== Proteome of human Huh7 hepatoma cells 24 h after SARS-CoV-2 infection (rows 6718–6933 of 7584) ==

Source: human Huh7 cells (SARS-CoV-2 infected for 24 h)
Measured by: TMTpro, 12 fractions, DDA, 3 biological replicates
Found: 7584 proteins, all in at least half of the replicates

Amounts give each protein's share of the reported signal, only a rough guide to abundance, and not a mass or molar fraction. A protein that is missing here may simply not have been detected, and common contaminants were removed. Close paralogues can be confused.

GET1: 1.5 ppm; LOX: 1.5 ppm; NAV1: 1.5 ppm; CBR3: 1.5 ppm; SIMC1: 1.5 ppm; SYNJ2: 1.5 ppm; TRAF6: 1.5 ppm; MAPRE3: 1.5 ppm; ARHGEF16: 1.5 ppm; PHLDB3: 1.5 ppm; AMOTL1: 1.5 ppm; DIXDC1: 1.5 ppm; WDR35: 1.5 ppm; SLC7A6: 1.5 ppm; TFAP4: 1.5 ppm; ANKRD12: 1.5 ppm; ANKRD13A: 1.5 ppm; TRIM65: 1.5 ppm; DIP2C: 1.5 ppm; ITGB4: 1.5 ppm; COX16: 1.5 ppm.
CCDC85C: 1.4 ppm; VCAN: 1.4 ppm; TBC1D2B: 1.4 ppm; RAB39A: 1.4 ppm; NYNRIN: 1.4 ppm; TNRC6C: 1.4 ppm; PIK3R3: 1.4 ppm; FOXA2: 1.4 ppm; WDR83: 1.4 ppm; E2F5: 1.4 ppm; ZNF746: 1.4 ppm; SETD5: 1.4 ppm; ALKBH8: 1.4 ppm; TMC6: 1.4 ppm; PTOV1: 1.4 ppm; NCK2: 1.4 ppm; PRIMPOL: 1.4 ppm; CIAO3: 1.4 ppm; ASB6: 1.4 ppm; SPAG1: 1.4 ppm; PIP4K2A: 1.4 ppm.
ADAT3: 1.4 ppm; NLRX1: 1.4 ppm; STX2: 1.4 ppm; NUDT2: 1.4 ppm; ABCD4: 1.4 ppm; C9orf40: 1.4 ppm; FPGT: 1.4 ppm; TRIM4: 1.4 ppm; ZBTB24: 1.4 ppm; SNCB: 1.4 ppm; ROR1: 1.4 ppm; ATL1: 1.4 ppm; GDPGP1: 1.4 ppm; ZFAND1: 1.4 ppm; EPB41L4B: 1.4 ppm; NAA38: 1.4 ppm; CCDC85B: 1.4 ppm; CNST: 1.4 ppm; WDCP: 1.4 ppm; ANKRD39: 1.4 ppm; RBM41: 1.4 ppm.
ANKRD27: 1.4 ppm; MAPKAPK3: 1.4 ppm; TUBGCP5: 1.4 ppm; FNIP1: 1.4 ppm; TBC1D8B: 1.4 ppm; PCGF2: 1.4 ppm; SLF1: 1.4 ppm; TCP11L1: 1.4 ppm; RHOBTB3: 1.4 ppm; NHSL1: 1.4 ppm; NPHP3: 1.3 ppm; C15orf61: 1.3 ppm; PHACTR2: 1.3 ppm; AGO1: 1.3 ppm; TRIM9: 1.3 ppm; PXK: 1.3 ppm; CTU1: 1.3 ppm; SAV1: 1.3 ppm; SECISBP2L: 1.3 ppm; S100A14: 1.3 ppm; AFTPH: 1.3 ppm.
GNAZ: 1.3 ppm; FAM3A: 1.3 ppm; TPRN: 1.3 ppm; AP5S1: 1.3 ppm; PRKCZ: 1.3 ppm; LIN37: 1.3 ppm; HDDC2: 1.3 ppm; IFT140: 1.3 ppm; RALGAPA2: 1.3 ppm; PGAM4: 1.3 ppm; TCF12: 1.3 ppm; SCMH1: 1.3 ppm; PODXL2: 1.3 ppm; ZNF770: 1.3 ppm; PCBP4: 1.3 ppm; TRPC4AP: 1.3 ppm; PRDM10: 1.3 ppm; CAMSAP3: 1.3 ppm; UNC119: 1.3 ppm; HOOK2: 1.3 ppm; CEP170B: 1.3 ppm.
KMT5A: 1.3 ppm; ATF6B: 1.3 ppm; GEMIN7: 1.3 ppm; ZFYVE1: 1.3 ppm; AP4B1: 1.3 ppm; PPP2R5C: 1.3 ppm; MVP: 1.3 ppm; SERPINA12: 1.3 ppm; LDLRAP1: 1.3 ppm; CES1: 1.3 ppm; SLC6A11: 1.3 ppm; TOM1L1: 1.3 ppm; OARD1: 1.3 ppm; TRMT2B: 1.3 ppm; SLC27A1: 1.3 ppm; TLE4: 1.3 ppm; GMEB1: 1.3 ppm; SYNGR1: 1.3 ppm; PCDHB3: 1.3 ppm; CACNA2D1: 1.3 ppm; POLL: 1.3 ppm.
PGK2: 1.3 ppm; PABIR1: 1.3 ppm; WWP1: 1.3 ppm; MAP2K5: 1.3 ppm; ELOVL6: 1.3 ppm; PLTP: 1.3 ppm; MMAA: 1.3 ppm; SLC25A21: 1.3 ppm; SLC26A2: 1.3 ppm; FREM2: 1.3 ppm; EIF1: 1.3 ppm; PPP3CB: 1.2 ppm; RBFOX2: 1.2 ppm; THAP12: 1.2 ppm; ARID5B: 1.2 ppm; SMIM8: 1.2 ppm; R3HCC1: 1.2 ppm; ANGEL1: 1.2 ppm; NEK3: 1.2 ppm; IFT56: 1.2 ppm; PTAR1: 1.2 ppm.
RCCD1: 1.2 ppm; MYO7A: 1.2 ppm; LONRF2: 1.2 ppm; RPUSD2: 1.2 ppm; SLC35B3: 1.2 ppm; CRMP1: 1.2 ppm; WASH6P: 1.2 ppm; SIK2: 1.2 ppm; BRWD1: 1.2 ppm; BCL7B: 1.2 ppm; DCBLD2: 1.2 ppm; EXTL3: 1.2 ppm; CNNM2: 1.2 ppm; TRIM14: 1.2 ppm; ALMS1: 1.2 ppm; TBC1D7: 1.2 ppm; FUNDC1: 1.2 ppm; TMEM98: 1.2 ppm; PNPLA8: 1.2 ppm; PANX1: 1.2 ppm; SLC9A6: 1.2 ppm.
RFLNB: 1.2 ppm; ZNF552: 1.2 ppm; CENPL: 1.2 ppm; RFX7: 1.2 ppm; TRPT1: 1.2 ppm; LXN: 1.2 ppm; CHSY1: 1.2 ppm; GTF3C6: 1.2 ppm; STK33: 1.2 ppm; SHKBP1: 1.2 ppm; ZNF70: 1.2 ppm; SYNPO: 1.2 ppm; PPP1R16A: 1.2 ppm; GDA: 1.2 ppm; PLD2: 1.2 ppm; TOPORS: 1.2 ppm; PLXNA2: 1.2 ppm; TTC3: 1.2 ppm; UBOX5: 1.2 ppm; UPRT: 1.2 ppm; MBNL3: 1.2 ppm.
HOXD11: 1.2 ppm; GPATCH3: 1.2 ppm; MOB3A: 1.2 ppm; TOR2A: 1.2 ppm; SETMAR: 1.2 ppm; ALG12: 1.2 ppm; METTL25: 1.2 ppm; WDTC1: 1.1 ppm; ICAM2: 1.1 ppm; DES: 1.1 ppm; ANKRD40: 1.1 ppm; PRKAB2: 1.1 ppm; GSDME: 1.1 ppm; OMA1: 1.1 ppm; PLA2G4A: 1.1 ppm; PTPN6: 1.1 ppm; GGACT: 1.1 ppm; NINJ1: 1.1 ppm; SESN1: 1.1 ppm; NUAK1: 1.1 ppm; PROCR: 1.1 ppm.
TTLL4: 1.1 ppm; NMT2: 1.1 ppm; WDR24: 1.1 ppm; GID4: 1.1 ppm; LRR1: 1.1 ppm; KIAA0930: 1.1 ppm.